SYF1 – Pre-mRNA-splicing factor SYF1, Saccharomyces cerevisiae [Q04048]

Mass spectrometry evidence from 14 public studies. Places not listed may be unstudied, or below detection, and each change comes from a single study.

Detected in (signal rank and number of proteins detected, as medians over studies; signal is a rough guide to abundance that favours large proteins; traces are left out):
- cultured cells | rank 2400 of 3900 (11 studies, middle half 2200 to 2600)

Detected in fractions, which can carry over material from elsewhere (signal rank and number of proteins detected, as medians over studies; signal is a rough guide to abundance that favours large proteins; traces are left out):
- cultured cells, chromatin | rank 880 of 4600 (1 study)

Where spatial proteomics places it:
- nucleus | yeast cells

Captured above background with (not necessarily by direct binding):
- TAP pull-downs from Saccharomyces cerevisiae BY4741 cells grown in YPD | Prp43-TAP pull-down vs untagged control pull-down | quantified only in Prp43-TAP (n=4)